Title: ENSA (Endosulfine alpha) in Macaca fascicularis [A0A2K5TU80]

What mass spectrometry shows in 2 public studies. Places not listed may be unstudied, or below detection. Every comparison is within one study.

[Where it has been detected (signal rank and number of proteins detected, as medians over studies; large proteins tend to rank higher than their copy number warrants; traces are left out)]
cerebral cortex  rank 840 of 5300 (1 study)
spinal cord  rank 1500 of 5200 (1 study)

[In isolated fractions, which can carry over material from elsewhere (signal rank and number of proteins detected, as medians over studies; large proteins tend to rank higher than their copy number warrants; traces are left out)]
cerebral cortex, synaptosomes  rank 980 of 7900 (1 study)